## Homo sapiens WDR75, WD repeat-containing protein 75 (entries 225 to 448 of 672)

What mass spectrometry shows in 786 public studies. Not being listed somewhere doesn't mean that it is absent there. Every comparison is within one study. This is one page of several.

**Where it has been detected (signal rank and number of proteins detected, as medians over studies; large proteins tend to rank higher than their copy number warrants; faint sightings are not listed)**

- UT-7 cells  no. 2200 of 5900 (1 study)
- urothelial tumor cells  no. 1800 of 3700 (1 study)
- PEER cells  no. 1700 of 3400 (1 study)
- DLD-1 cells  no. 1900 of 4200 (8 studies, middle half 1700 to 2000)
- PC-3 cells  no. 2400 of 6600 (8 studies, middle half 1900 to 3500)
- Caco-2 cells  no. 2400 of 6800 (3 studies, 1500 to 3100)
- pancreatic cancer cells  no. 2300 of 6300 (3 studies, 840 to 2600)
- VCaP cells  no. 2500 of 7100 (1 study)
- U-87 MG cells  no. 2500 of 7400 (3 studies, 1500 to 2700)
- Ewing sarcoma cells  no. 2500 of 7300 (1 study)
- HT-29 cells  no. 2500 of 7100 (6 studies, 950 to 2900)
- CCRF-CEM cells  no. 1800 of 3600 (1 study)
- iPSC-derived endothelial cells  no. 2400 of 6700 (1 study)
- neural progenitor cells  no. 2500 of 7500 (2 studies, 2100 to 3000)
- JHOC-5 cells  no. 2400 of 6900 (2 studies, 2200 to 2700)
- HFFF2 cells (Homo sapiens with Human betaherpesvirus 5)  no. 2500 of 6800 (1 study)
- DU145 cells  no. 2300 of 6200 (2 studies, 1800 to 2800)
- P12-ICHIKAWA cells  no. 1700 of 3300 (1 study)
- iPSC-derived cardiomyocyte differentiation culture  no. 2000 of 4400 (1 study)
- NB1 cells  no. 2700 of 8300 (2 studies, 2500 to 3000)
- H9 embryonic stem cells  no. 2000 of 4600 (1 study)
- KG-1a cells  no. 2300 of 6000 (1 study)
- HPAC cells  no. 2400 of 6100 (1 study)
- H4 cells  no. 2200 of 5100 (1 study)
- EOL-1 cells  no. 2300 of 5900 (1 study)
- Caki-1 cells  no. 1700 of 3400 (1 study)
- Mast97 cells  no. 2800 of 8700 (1 study)
- HPDE cells  no. 1500 of 2500 (1 study)
- BT40 cells  no. 2100 of 4600 (1 study)
- liver sinusoidal endothelial cells  no. 2500 of 6800 (1 study)
- colon cancer cells  no. 2400 of 6100 (1 study)
- OCI-AML2 cells  no. 2200 of 5200 (2 studies, 1700 to 2700)
- 92-1 cells  no. 1600 of 2900 (1 study)
- SK-N-SH cells  no. 1700 of 3300 (1 study)
- SW480 cells  no. 2500 of 6900 (7 studies, 1500 to 3600)
- ECRF24 cells  no. 1800 of 3300 (1 study)
- KMS-34 cells  no. 2100 of 4700 (1 study)
- exocrine pancreas  no. 2300 of 5800 (2 studies, 2200 to 2500)
- SK-MEL-147 cells  no. 2700 of 8000 (1 study)
- iPSC-derived astrocytes  no. 2400 of 6000 (2 studies, 1400 to 3400)
- THP-1 cells  no. 2400 of 5900 (12 studies, middle half 2000 to 2600)
- HPAF-II cells  no. 2200 of 4900 (1 study)
- triple-negative breast cancer cells  no. 1500 of 2300 (1 study)
- OCI cells  no. 1700 of 2900 (1 study)
- Expi293F cells  no. 1800 of 3400 (1 study)
- AMO-1 cells  no. 2300 of 5300 (1 study)
- RS4;11 cells  no. 2400 of 5800 (1 study)
- A673 cells  no. 2400 of 5900 (2 studies, 1100 to 3700)
- THP-1 cells (Homo sapiens with Semliki Forest virus)  no. 2200 of 4900 (1 study)
- OVCAR-8 cells  no. 2500 of 6300 (2 studies, 1900 to 3100)
- organotypic epidermis  no. 2600 of 6700 (1 study)
- ACH-3P cells  no. 1600 of 2600 (1 study)
- AsPC-1 cells  no. 2300 of 5300 (2 studies, 2000 to 2600)
- bone marrow mesenchymal stem cells  no. 2400 of 5500 (2 studies, 2000 to 2700)
- PC-3 and PC-3M cells  no. 1600 of 2600 (1 study)
- NB4 cells  no. 2200 of 4900 (2 studies, 2000 to 2500)
- OCI-AML3 cells  no. 2100 of 4300 (3 studies, 1500 to 2300)
- HepAD38 cells  no. 2100 of 4400 (1 study)
- OVSAHO cells  no. 2300 of 5000 (1 study)
- OMM2.5 cells  no. 1900 of 3400 (1 study)
- memory T cells  no. 2400 of 5500 (1 study)
- NCI-H2030 cells  no. 2400 of 5600 (2 studies, 1900 to 2900)
- HUVEC  no. 2800 of 7500 (4 studies, 2100 to 4100)
- luminal progenitor cells  no. 2500 of 5800 (1 study)
- AML cells  no. 2500 of 5800 (4 studies, 1300 to 2900)
- glioblastoma cells  no. 1900 of 3600 (3 studies, 1300 to 2700)
- lymphoma cell lines  no. 3100 of 9100 (1 study)
- iPSC-derived neural cells  no. 3000 of 8300 (1 study)
- 22Rv1 cells  no. 2400 of 5600 (6 studies, 1300 to 4400)
- PL-21 cells  no. 2500 of 5700 (1 study)
- SNU-423 cells  no. 2700 of 6600 (1 study)
- OCI-AML5 cells  no. 2500 of 5900 (1 study)
- HPB-ALL cells  no. 1900 of 3200 (1 study)
- glioblastoma stem cells  no. 1600 of 2500 (1 study)
- transplanted colon organoids  no. 2200 of 4700 (1 study)
- GAMG cells  no. 2700 of 7000 (2 studies, 2700 to 2800)
- cancer cell lines  no. 2700 of 6900 (2 studies, 2600 to 2900)
- naive T cells  no. 2400 of 5400 (1 study)
- 2102Ep cells  no. 1900 of 3200 (1 study)
- ML-2 cells  no. 2500 of 5800 (1 study)
- epidermis  no. 1700 of 2600 (1 study)
- iPSC-derived cardiomyocytes  no. 2700 of 6500 (3 studies, 2500 to 4200)
- SUP-T1 cells  no. 1900 of 3100 (1 study)
- iPSC-derived macrophages  no. 2800 of 7200 (2 studies, 2200 to 3500)
- BT-549 cells  no. 2800 of 7000 (3 studies, 2000 to 3100)
- MOLT-4 cells  no. 2600 of 6100 (1 study)
- H1299 cells  no. 2600 of 5900 (2 studies, 2300 to 2800)
- astrocytes  no. 2500 of 5600 (1 study)
- KBM-7 cells  no. 2900 of 7500 (1 study)
- SKOV3-IP1 cells  no. 2700 of 6300 (1 study)
- SET-2 cells  no. 2600 of 5900 (1 study)
- astrocytes (Homo sapiens with Human immunodeficiency virus 1 with Severe acute respiratory syndrome coronavirus 2)  no. 2500 of 5600 (1 study)
- LS174T cells  no. 2300 of 4700 (2 studies, 1900 to 2800)
- hESC-derived organoids  no. 2900 of 7200 (1 study)
- NT2-D1 cells  no. 2400 of 4800 (1 study)
- MM.1S cells  no. 2600 of 5900 (7 studies, 1200 to 3600)
- MV4-11 cells  no. 2900 of 7000 (4 studies, 2200 to 4700)
- SK-N-SH cells (Homo sapiens with West Nile virus)  no. 1900 of 3200 (1 study)
- CD34+ bone marrow cells  no. 2200 of 4100 (1 study)
- HGEK-16 gingival keratinocytes (Homo sapiens with Aggregatibacter aphrophilus with Aggregatibacter actinomycetemcomitans)  no. 2000 of 3300 (1 study)
- HGEK-16 gingival keratinocytes (Homo sapiens with Aggregatibacter actinomycetemcomitans)  no. 2000 of 3300 (1 study)
- keratinocytes  no. 2200 of 4100 (4 studies, 2000 to 2500)
- SK-N-SH cells (Homo sapiens with Japanese encephalitis virus)  no. 1900 of 3200 (1 study)
- Caco-2 cells (Homo sapiens with Severe acute respiratory syndrome coronavirus 2)  no. 2500 of 5200 (3 studies, 1500 to 2500)
- Mono-Mac-6 cells  no. 2700 of 6000 (1 study)
- brain endothelial cells  no. 3200 of 8500 (1 study)
- HSB-2 cells  no. 2000 of 3300 (1 study)
- Hep3B2.1-7 cells  no. 2800 of 6600 (1 study)
- breast tumor  no. 2400 of 4600 (1 study)
- iPSC-derived cardioids  no. 2300 of 4600 (1 study)
- MCF7 and T47D cells  no. 3000 of 7400 (1 study)
- mesenchymal stem cells  no. 2900 of 6900 (2 studies, 1900 to 3800)
- NCI-H1975 cells  no. 2600 of 5500 (2 studies, 1900 to 3300)
- skin  no. 2400 of 4700 (4 studies, 350 to 3200)
- limbal epithelial stem cells  no. 2200 of 4100 (1 study)
- LOUCY cells  no. 2100 of 3600 (1 study)
- BT-474 cells  no. 2700 of 6100 (3 studies, 800 to 4200)
- SK-N-BE(2) cells  no. 2800 of 6600 (2 studies, 1100 to 4600)
- C-28/I2 cells  no. 2200 of 3800 (1 study)
- astrocytes (Homo sapiens with Severe acute respiratory syndrome coronavirus 2)  no. 2700 of 5600 (1 study)
- hTERT RPE-1 cells  no. 3100 of 7800 (2 studies, 1900 to 4400)
- HGEK-16 gingival keratinocytes (Homo sapiens with Aggregatibacter aphrophilus)  no. 2100 of 3300 (1 study)
- SW48 cells  no. 2100 of 3400 (1 study)
- osteoblasts  no. 3000 of 7100 (1 study)
- CD4+ CAR-T cells  no. 2600 of 5100 (1 study)
- aortic endothelial cells  no. 3300 of 8600 (1 study)
- ChiPS4 cells  no. 2200 of 3900 (1 study)
- MRC-5 cells  no. 2500 of 4700 (2 studies, 1400 to 3600)
- kidney organoids  no. 2400 of 4200 (1 study)
- NCI-H838 cells  no. 2000 of 3100 (1 study)
- HGEK-16 gingival keratinocytes  no. 2000 of 3100 (1 study)
- CaOV3 cells  no. 2600 of 5000 (1 study)
- CHLA-266 cells  no. 1900 of 2700 (1 study)
- CD34+ hematopoietic stem/progenitor cells  no. 3000 of 7000 (1 study)
- testis  no. 2800 of 5700 (1 study)
- CD4+CCR6+ T cells  no. 2600 of 5000 (1 study)
- A549-hACE2 cells (Homo sapiens with Severe acute respiratory syndrome coronavirus 2)  no. 3000 of 6700 (1 study)
- HSMM-C3 cells  no. 2300 of 4100 (1 study)
- BJ-5ta cells  no. 2900 of 6400 (1 study)
- Huh7 xenograft tumor (Homo sapiens with Mus musculus)  no. 2400 of 4400 (1 study)
- T cells  no. 2500 of 4600 (4 studies, 1200 to 3700)
- VL-17A cells  no. 2900 of 6100 (1 study)
- iPSC-derived midbrain progenitor cells  no. 3000 of 6700 (1 study)
- pericytes  no. 3000 of 6500 (1 study)
- interventricular septum  no. 2700 of 5400 (1 study)
- Burkitt lymphoma tumor  no. 2600 of 4900 (1 study)
- THP-1 macrophages  no. 2700 of 5200 (4 studies, 2200 to 3200)
- ALL-SIL cells  no. 2100 of 3300 (1 study)
- RPE1 cells  no. 2700 of 5100 (2 studies, 2100 to 3200)
- SK-OV-3 cells  no. 2600 of 4900 (1 study)
- NCI-H292 cells  no. 2900 of 6000 (1 study)
- KARPAS-45 cells  no. 2200 of 3400 (1 study)
- HCT-15 cells  no. 2800 of 5400 (1 study)
- HFF-1 cells  no. 3200 of 7200 (2 studies, 3100 to 3300)
- IMR-32 cells  no. 2100 of 3200 (1 study)
- A549-hACE2 cells  no. 3100 of 6700 (1 study)
- peripheral blood mononuclear cells  no. 2900 of 5900 (3 studies, 2300 to 3800)
- AML blasts  no. 2900 of 5800 (2 studies, 2500 to 3300)
- foreskin fibroblasts  no. 3300 of 7200 (1 study)
- iPSC-derived myoblasts  no. 2900 of 5700 (1 study)
- HBEC3-KT cells  no. 2600 of 4600 (1 study)
- MUTZ-3 cells  no. 2500 of 4200 (1 study)
- PNT1A cells  no. 2800 of 5300 (1 study)
- MO3.13 cells  no. 2200 of 3200 (1 study)
- SK-MEL-2 cells  no. 3100 of 6600 (1 study)
- peripheral blood leukocytes  no. 2500 of 4100 (1 study)
- blastocyst  no. 2900 of 5800 (1 study)
- bladder cancer cell lines  no. 2700 of 4900 (1 study)
- induced neurons  no. 3400 of 7600 (3 studies, 3000 to 3700)
- endothelial cells  no. 2600 of 4300 (1 study)
- retinal pigment epithelium  no. 3300 of 7100 (1 study)
- cerebral organoids  no. 3200 of 6500 (4 studies, 570 to 4700)
- enteroids  no. 3200 of 6300 (1 study)
- KM12L4a cells  no. 3000 of 5600 (1 study)
- T47D cells  no. 3000 of 5700 (4 studies, 760 to 3300)
- endometrium  no. 2500 of 4000 (1 study)
- SiHa cells (Homo sapiens with Human papillomavirus type 16)  no. 2500 of 3900 (1 study)
- pericytes (Homo sapiens with Human immunodeficiency virus 1 with Severe acute respiratory syndrome coronavirus 2)  no. 3300 of 6500 (1 study)
- kidney endothelial cells  no. 3700 of 8500 (1 study)
- granulosa cells  no. 2900 of 5200 (2 studies)
- lung adenocarcinoma cells  no. 3500 of 7100 (2 studies, 990 to 5900)
- pleura  no. 3100 of 5500 (1 study)
- EA.hy926 cells  no. 3700 of 7900 (2 studies, 3000 to 4300)
- DKFZ-BT40 cells  no. 3100 of 5600 (1 study)
- lung endothelial cells  no. 3800 of 8500 (1 study)
- U251 cells  no. 3400 of 6600 (2 studies, 3200 to 3600)
- cardiac endothelial cells  no. 3800 of 8400 (1 study)
- mammary xenograft tumor (Homo sapiens with Mus musculus)  no. 3800 of 8100 (1 study)
- lung microvascular endothelial cells  no. 2800 of 4600 (1 study)
- iPSC-derived neurons  no. 3600 of 7500 (4 studies, 1700 to 4300)
- patient-derived tumoroids  no. 3400 of 6600 (1 study)
- cholangiocytes  no. 3600 of 7500 (1 study)
- mobilized peripheral blood CD34+ cells  no. 3800 of 8300 (1 study)
- pancreas  no. 3300 of 6200 (1 study)
- iPSC-derived neuronal cells  no. 3700 of 7600 (1 study)
- hepatic stellate cells  no. 3400 of 6400 (1 study)
- pericytes (Homo sapiens with Severe acute respiratory syndrome coronavirus 2)  no. 3400 of 6500 (1 study)
- Capan-2 cells  no. 3000 of 4900 (1 study)
- KM12SM cells  no. 3500 of 6700 (1 study)
- HFFF2 cells  no. 3500 of 6700 (1 study)
- KURAMOCHI cells  no. 3100 of 5100 (1 study)
- HFFF-TERT fibroblasts (Homo sapiens with Human betaherpesvirus 5)  no. 3600 of 7000 (2 studies, 3600 to 3700)
- liver  no. 3100 of 5200 (2 studies, 2500 to 3700)
- skin organoid epidermis  no. 3700 of 7100 (1 study)
- prostate cancer organoids  no. 3700 of 7100 (1 study)
- synovial membrane  no. 3700 of 7000 (1 study)
- iPSC-derived microglia  no. 3600 of 6700 (2 studies, 2600 to 4600)
- LPS141 cells  no. 3600 of 6600 (1 study)
- low-grade serous ovarian carcinoma cell lines  no. 3300 of 5500 (1 study)
- brain microvascular endothelial cells  no. 3300 of 5300 (3 studies, 2900 to 3600)
- skin fibroblasts  no. 3200 of 5100 (2 studies, 2800 to 3600)
- HEL cells  no. 3300 of 5500 (1 study)
- cancer-associated fibroblasts  no. 3700 of 6700 (2 studies, 3200 to 4100)
- metastatic pancreatic ductal adenocarcinoma tumor  no. 3800 of 7000 (1 study)
- DAOY cells  no. 3500 of 5900 (2 studies, 3300 to 3600)
- skin tumor  no. 3600 of 6500 (1 study)
- SCC13 cells  no. 3000 of 4400 (1 study)
- myocardium  no. 3500 of 6000 (1 study)
- leukemic stem/progenitor cells  no. 4000 of 7800 (1 study)
- liver endothelial cells  no. 4200 of 8400 (1 study)
- MRC-5 cells (Homo sapiens with Simian adenovirus Y25 with Severe acute respiratory syndrome coronavirus 2)  no. 3500 of 5900 (1 study)
- HFF-1 cells (Homo sapiens with Human betaherpesvirus 5)  no. 3200 of 5100 (1 study)
- iPSC-derived astrocytes (Homo sapiens with JC polyomavirus)  no. 4000 of 7600 (1 study)
- colorectal tumor  no. 4200 of 8000 (2 studies, 3600 to 4700)